Rattus norvegicus Protein timeless homolog (Timeless)

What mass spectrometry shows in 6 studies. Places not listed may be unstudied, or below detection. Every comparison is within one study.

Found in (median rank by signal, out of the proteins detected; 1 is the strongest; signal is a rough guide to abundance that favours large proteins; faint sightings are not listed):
- heart primordium | #1500 of 7200 (1 study)
- INS-1E cells | #2600 of 10000 (1 study)
- RCS cells | #1700 of 3400 (1 study)
- primitive heart tube | #2900 of 7100 (1 study)
- astrocytes | #2500 of 3700 (1 study)

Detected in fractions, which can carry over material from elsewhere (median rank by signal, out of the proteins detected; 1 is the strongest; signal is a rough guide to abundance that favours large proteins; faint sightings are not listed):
- INS-1E cells, cytoplasm | #1700 of 6800 (1 study)

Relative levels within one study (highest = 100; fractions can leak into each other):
- fractions of INS-1E cells: cytoplasm 100, whole 51, nucleus 23, membranes 23

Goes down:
- thapsigargin 200 nM (16 h) vs untreated [rat INS-1E insulinoma cells]: 1.4-fold (n=2)
- thapsigargin 200 nM (24 h) vs untreated [rat INS-1E insulinoma cells]: 1.5-fold (n=2)
- 3 days of differentiation vs undifferentiated myoblasts [membrane-enriched fraction of rat L6 myoblast cell line differentiated into myotubes]: 1.5-fold (n=3)

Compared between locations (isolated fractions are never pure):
- membrane fraction vs total lysate [Rattus norvegicus INS-1E cells]: 2.7-fold lower (n=3)
- nucleus vs total lysate [Rattus norvegicus INS-1E cells]: 2.3-fold lower (n=3)